## At1g27150 – T7N9.21, Arabidopsis thaliana

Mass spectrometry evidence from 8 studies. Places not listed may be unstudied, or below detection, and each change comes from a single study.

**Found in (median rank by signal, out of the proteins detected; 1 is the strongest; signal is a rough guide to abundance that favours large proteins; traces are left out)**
• seed	no. 900 of 7800 (1 study)
• dry seed	no. 1800 of 2800 (1 study)
• seedling	no. 3500 of 6100 (1 study)
• root	no. 4300 of 7600 (3 studies, 3800 to 4700)

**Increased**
• imbibed (48 h) vs after-ripened seeds, monosomal fraction — seeds of Arabidopsis thaliana accession Cvi-0 — 1.7x (n=3)
• Cvi-0 vs Col-0, imbibed seeds, monosomal fraction — seeds of Arabidopsis thaliana accession Cvi-0 vs seeds of Arabidopsis thaliana accession Col-0 — 2.6x (n=3)
• carbon starvation vs control with carbon — Arabidopsis thaliana Col-0 plants — 2.5x (n=4)
• carbon starvation vs control with carbon, in atg5 knockout — Arabidopsis thaliana plants — 11x (n=4)
• carbon starvation vs control with carbon, in atg7 knockout — Arabidopsis thaliana plants — 3.1x (n=4)
• carbon starvation vs control with carbon, in atg8 nine-gene mutant — Arabidopsis thaliana plants — 3.5x (n=4)